Yersinia pestis Aspartate ammonia-lyase (aspA)

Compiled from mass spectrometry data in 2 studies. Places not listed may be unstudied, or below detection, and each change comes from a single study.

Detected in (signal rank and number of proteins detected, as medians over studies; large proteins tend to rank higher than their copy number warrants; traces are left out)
- flea proventriculus (Yersinia pestis with Xenopsylla cheopis) | no. 50 of 1300 (1 study)
- cultured cells | no. 900 of 1600 (1 study)

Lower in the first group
- Yersinia pestis KIM10+ grown in LB broth at 21 °C to mid-exponential phase | hdfR deletion vs wild type, grown at 21 °C | 1.6x (n=5)